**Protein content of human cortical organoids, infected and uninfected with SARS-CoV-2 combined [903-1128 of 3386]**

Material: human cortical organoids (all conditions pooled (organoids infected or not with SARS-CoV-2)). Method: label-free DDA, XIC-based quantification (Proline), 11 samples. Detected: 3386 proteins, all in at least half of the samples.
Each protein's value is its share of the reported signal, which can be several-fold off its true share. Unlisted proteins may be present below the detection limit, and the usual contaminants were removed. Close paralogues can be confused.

Symbol	Name	Amount (%)
MSI1	RNA-binding protein Musashi homolog 1	0.02
CUL2	Cullin-2	0.02
PLD3	5'-3' exonuclease PLD3	0.02
SLC44A2	Choline transporter-like protein 2	0.02
GDAP1	Ganglioside-induced differentiation-associated protein 1	0.02
PRKCA	Protein kinase C alpha type	0.02
DNAAF5	Dynein axonemal assembly factor 5	0.02
CORO7	Coronin-7	0.02
SF1	Splicing factor 1	0.02
RSL1D1	Ribosomal L1 domain-containing protein 1	0.02
NAGA	Alpha-N-acetylgalactosaminidase	0.02
EIF4G1	Eukaryotic translation initiation factor 4 gamma 1	0.02
OAT	Ornithine aminotransferase, mitochondrial	0.02
SMARCA5	SWI/SNF-related matrix-associated actin-dependent regulator of chromatin subfamily A member 5	0.019
SCFD1	Sec1 family domain-containing protein 1	0.019
EPB41L1	Band 4.1-like protein 1	0.019
CASK	Peripheral plasma membrane protein CASK	0.019
UBTF	Nucleolar transcription factor 1	0.019
CBX5	Chromobox protein homolog 5	0.019
SGTA	Small glutamine-rich tetratricopeptide repeat-containing protein alpha	0.019
KRT8	Keratin, type II cytoskeletal 8	0.019
SEPHS1	Selenide, water dikinase 1	0.019
CYB5R1	NADH-cytochrome b5 reductase 1	0.019
GNPDA1	Glucosamine-6-phosphate deaminase 1	0.019
CALU	Calumenin	0.019
RALA	Ras-related protein Ral-A	0.019
MGST3	Glutathione S-transferase 3, mitochondrial	0.019
PRKAG1	5'-AMP-activated protein kinase subunit gamma-1	0.019
ATP6V1E1	V-type proton ATPase subunit E 1	0.019
RANBP1	Ran-specific GTPase-activating protein	0.019
GSTM2	Glutathione S-transferase Mu 2	0.019
PLOD1	Procollagen-lysine,2-oxoglutarate 5-dioxygenase 1	0.019
ENOPH1	Enolase-phosphatase E1	0.019
PABPN1	Polyadenylate-binding protein 2	0.019
PFAS	Phosphoribosylformylglycinamidine synthase	0.019
AGK	Acylglycerol kinase, mitochondrial	0.019
EPHX1	Epoxide hydrolase 1	0.019
MPST	3-mercaptopyruvate sulfurtransferase	0.019
NDUFS3	NADH dehydrogenase [ubiquinone] iron-sulfur protein 3, mitochondrial	0.019
SUB1	Activated RNA polymerase II transcriptional coactivator p15	0.019
SNRPD1	Small nuclear ribonucleoprotein Sm D1	0.019
CMBL	Carboxymethylenebutenolidase homolog	0.019
STK39	STE20/SPS1-related proline-alanine-rich protein kinase	0.019
FKBP10	Peptidyl-prolyl cis-trans isomerase FKBP10	0.019
HDAC2	Histone deacetylase 2	0.019
SEC13	Protein SEC13 homolog	0.019
SEC31A	Protein transport protein Sec31A	0.018
RTRAF	RNA transcription, translation and transport factor protein	0.018
RRAGC	Ras-related GTP-binding protein C	0.018
SRM	Spermidine synthase	0.018
ARL6IP5	PRA1 family protein 3	0.018
ELOB	Elongin-B	0.018
NOVA2	RNA-binding protein Nova-2	0.018
LUC7L2	Putative RNA-binding protein Luc7-like 2	0.018
MYO6	Unconventional myosin-VI	0.018
CPSF7	Cleavage and polyadenylation specificity factor subunit 7	0.018
CYC1	Cytochrome c1, heme protein, mitochondrial	0.018
METAP2	Methionine aminopeptidase 2	0.018
ACSL4	Long-chain-fatty-acid--CoA ligase 4	0.018
G3BP1	Ras GTPase-activating protein-binding protein 1	0.018
NT5DC1	5'-nucleotidase domain-containing protein 1	0.018
CRK	Adapter molecule crk	0.018
PSME1	Proteasome activator complex subunit 1	0.018
WDR18	WD repeat-containing protein 18	0.018
CAMKV	CaM kinase-like vesicle-associated protein	0.018
SLC25A12	Electrogenic aspartate/glutamate antiporter SLC25A12, mitochondrial	0.018
AGL	Glycogen debranching enzyme	0.018
SEC61A1	Protein transport protein Sec61 subunit alpha isoform 1	0.018
HPRT1	Hypoxanthine-guanine phosphoribosyltransferase	0.018
NAE1	NEDD8-activating enzyme E1 regulatory subunit	0.018
GNA13	Guanine nucleotide-binding protein subunit alpha-13	0.018
KCTD12	BTB/POZ domain-containing protein KCTD12	0.018
CHID1	Chitinase domain-containing protein 1	0.018
CDC5L	Cell division cycle 5-like protein	0.018
ATP1B3	Sodium/potassium-transporting ATPase subunit beta-3	0.018
IMPA1	Inositol monophosphatase 1	0.018
SUN2	SUN domain-containing protein 2	0.018
SPCS2	Signal peptidase complex subunit 2	0.018
HMGB3	High mobility group protein B3	0.018
PSME2	Proteasome activator complex subunit 2	0.017
EEF1B2	Elongation factor 1-beta	0.017
DDX23	Probable ATP-dependent RNA helicase DDX23	0.017
MAPRE2	Microtubule-associated protein RP/EB family member 2	0.017
MAP2K1	Dual specificity mitogen-activated protein kinase kinase 1	0.017
PRPSAP2	Phosphoribosyl pyrophosphate synthase-associated protein 2	0.017
NSDHL	Sterol-4-alpha-carboxylate 3-dehydrogenase, decarboxylating	0.017
PICALM	Phosphatidylinositol-binding clathrin assembly protein	0.017
TTN	Titin	0.017
SNRNP40	U5 small nuclear ribonucleoprotein 40 kDa protein	0.017
SEC22B	Vesicle-trafficking protein SEC22b	0.017
ACTR10	Actin-related protein 10	0.017
ATL1	Atlastin-1	0.017
CTTN	Src substrate cortactin	0.017
ALDH16A1	Aldehyde dehydrogenase family 16 member A1	0.017
PDK1	[Pyruvate dehydrogenase (acetyl-transferring)] kinase isozyme 1, mitochondrial	0.017
TIMM44	Mitochondrial import inner membrane translocase subunit TIM44	0.017
USP39	Ubiquitin carboxyl-terminal hydrolase 39	0.017
ADSL	Adenylosuccinate lyase	0.017
QDPR	Dihydropteridine reductase	0.017
SURF4	Surfeit locus protein 4	0.017
UMPS	Uridine 5'-monophosphate synthase	0.017
PYCR1	Pyrroline-5-carboxylate reductase 1, mitochondrial	0.017
PAIP1	Polyadenylate-binding protein-interacting protein 1	0.017
XPO5	Exportin-5	0.017
TEX10	Testis-expressed protein 10	0.017
MECP2	Methyl-CpG-binding protein 2	0.017
GNAQ	Guanine nucleotide-binding protein G(q) subunit alpha	0.017
NDUFV1	NADH dehydrogenase [ubiquinone] flavoprotein 1, mitochondrial	0.017
LANCL2	LanC-like protein 2	0.017
ELAVL3	ELAV-like protein 3	0.017
RAB5C	Ras-related protein Rab-5C	0.017
TUBA4A	Tubulin alpha-4A chain	0.016
ANXA11	Annexin A11	0.016
MSI2	RNA-binding protein Musashi homolog 2	0.016
MLEC	Malectin	0.016
SLC25A6	ADP/ATP translocase 3	0.016
CNTN1	Contactin-1	0.016
KPNA3	Importin subunit alpha-4	0.016
DCTN4	Dynactin subunit 4	0.016
CSTF3	Cleavage stimulation factor subunit 3	0.016
MMS19	MMS19 nucleotide excision repair protein homolog	0.016
AK3	GTP:AMP phosphotransferase AK3, mitochondrial	0.016
CAPRIN1	Caprin-1	0.016
ACIN1	Apoptotic chromatin condensation inducer in the nucleus	0.016
TBC1D24	TBC1 domain family member 24	0.016
CRABP2	Cellular retinoic acid-binding protein 2	0.016
NADK2	NAD kinase 2, mitochondrial	0.016
ACTL6A	Actin-like protein 6A	0.016
OSBP	Oxysterol-binding protein 1	0.016
BAX	Apoptosis regulator BAX	0.016
CIRBP	Cold-inducible RNA-binding protein	0.016
KYAT3	Kynurenine--oxoglutarate transaminase 3	0.016
SOD2	Superoxide dismutase [Mn], mitochondrial	0.016
LSAMP	Limbic system-associated membrane protein	0.016
PSMD10	26S proteasome non-ATPase regulatory subunit 10	0.016
VANGL2	Vang-like protein 2	0.016
LPCAT1	Lysophosphatidylcholine acyltransferase 1	0.016
RPL26	Large ribosomal subunit protein uL24	0.016
FDXR	NADPH:adrenodoxin oxidoreductase, mitochondrial	0.016
HINT1	Adenosine 5'-monophosphoramidase HINT1	0.016
RECQL	ATP-dependent DNA helicase Q1	0.016
GDAP1L1	Ganglioside-induced differentiation-associated protein 1-like 1	0.016
UBR4	E3 ubiquitin-protein ligase UBR4	0.016
PRKRA	Interferon-inducible double-stranded RNA-dependent protein kinase activator A	0.016
RPL19	Large ribosomal subunit protein eL19	0.016
TLN1	Talin-1	0.016
CARM1	Histone-arginine methyltransferase CARM1	0.016
KBTBD11	Kelch repeat and BTB domain-containing protein 11	0.016
ENAH	Protein enabled homolog	0.016
SF3B2	Splicing factor 3B subunit 2	0.016
SYNE2	Nesprin-2	0.016
ERGIC1	Endoplasmic reticulum-Golgi intermediate compartment protein 1	0.016
PRKACA	cAMP-dependent protein kinase catalytic subunit alpha	0.016
TIAL1	Nucleolysin TIAR	0.015
PPP2R5D	Serine/threonine-protein phosphatase 2A 56 kDa regulatory subunit delta isoform	0.015
SUGP2	SURP and G-patch domain-containing protein 2	0.015
PHYHIPL	Phytanoyl-CoA hydroxylase-interacting protein-like	0.015
RANGAP1	Ran GTPase-activating protein 1	0.015
TMED9	Transmembrane emp24 domain-containing protein 9	0.015
BZW2	eIF5-mimic protein 1	0.015
SRSF10	Serine/arginine-rich splicing factor 10	0.015
NLN	Neurolysin, mitochondrial	0.015
MTA2	Metastasis-associated protein MTA2	0.015
PCCA	Propionyl-CoA carboxylase alpha chain, mitochondrial	0.015
RPS23	Small ribosomal subunit protein uS12	0.015
CRYZ	Quinone oxidoreductase	0.015
TMED2	Transmembrane emp24 domain-containing protein 2	0.015
PMPCA	Mitochondrial-processing peptidase subunit alpha	0.015
TUBG1	Tubulin gamma-1 chain	0.015
MBOAT7	Membrane-bound acylglycerophosphatidylinositol O-acyltransferase MBOAT7	0.015
PNP	Purine nucleoside phosphorylase	0.015
NUCB1	Nucleobindin-1	0.015
ANP32B	Acidic leucine-rich nuclear phosphoprotein 32 family member B	0.015
FERMT2	Fermitin family homolog 2	0.015
TP53BP1	TP53-binding protein 1	0.015
RBM25	RNA-binding protein 25	0.015
SAMM50	Sorting and assembly machinery component 50 homolog	0.015
SRP54	Signal recognition particle subunit SRP54	0.015
RAB5B	Ras-related protein Rab-5B	0.015
PLCD1	1-phosphatidylinositol 4,5-bisphosphate phosphodiesterase delta-1	0.015
SF3B4	Splicing factor 3B subunit 4	0.015
VAPA	Vesicle-associated membrane protein-associated protein A	0.015
PSPH	Phosphoserine phosphatase	0.015
IVD	Isovaleryl-CoA dehydrogenase, mitochondrial	0.015
SGPL1	Sphingosine-1-phosphate lyase 1	0.015
ACOT9	Acyl-coenzyme A thioesterase 9, mitochondrial	0.015
ARHGEF2	Rho guanine nucleotide exchange factor 2	0.015
BLVRB	Flavin reductase (NADPH)	0.015
CRKL	Crk-like protein	0.015
CPNE1	Copine-1	0.015
CORO2B	Coronin-2B	0.015
FSD1	Fibronectin type III and SPRY domain-containing protein 1	0.015
ACSL3	Fatty acid CoA ligase Acsl3	0.015
RIC8A	Chaperone Ric-8A	0.015
BDH2	Dehydrogenase/reductase SDR family member 6	0.015
NDUFA10	NADH dehydrogenase [ubiquinone] 1 alpha subcomplex subunit 10, mitochondrial	0.015
EML1	Echinoderm microtubule-associated protein-like 1	0.015
ASAH1	Acid ceramidase	0.015
RBM39	RNA-binding protein 39	0.015
GLRX3	Glutaredoxin-3	0.015
TBCE	Tubulin-specific chaperone E	0.015
AFDN	Afadin	0.015
FTO	Alpha-ketoglutarate-dependent dioxygenase FTO	0.015
MCCC2	Methylcrotonoyl-CoA carboxylase beta chain, mitochondrial	0.015
RPL21	Large ribosomal subunit protein eL21	0.015
PAPSS1	Bifunctional 3'-phosphoadenosine 5'-phosphosulfate synthase 1	0.015
GLUL	Glutamine synthetase	0.015
EIF4H	Eukaryotic translation initiation factor 4H	0.014
TM9SF3	Transmembrane 9 superfamily member 3	0.014
CUL4B	Cullin-4B	0.014
CELF2	CUGBP Elav-like family member 2	0.014
PPP5C	Serine/threonine-protein phosphatase 5	0.014
GPC2	Glypican-2	0.014
ANP32E	Acidic leucine-rich nuclear phosphoprotein 32 family member E	0.014
DCAF7	DDB1- and CUL4-associated factor 7	0.014
LRP1	Prolow-density lipoprotein receptor-related protein 1	0.014
DNAJB11	DnaJ homolog subfamily B member 11	0.014
CNOT1	CCR4-NOT transcription complex subunit 1	0.014
PPP6C	Serine/threonine-protein phosphatase 6 catalytic subunit	0.014
NEFM	Neurofilament medium polypeptide	0.014
AARSD1	Alanyl-tRNA editing protein Aarsd1	0.014
SUCLG2	Succinate--CoA ligase [GDP-forming] subunit beta, mitochondrial	0.014
MAGED2	Melanoma-associated antigen D2	0.014
DNM2	Dynamin-2	0.014
CLASP1	CLIP-associating protein 1	0.014
SKIC8	Superkiller complex protein 8	0.014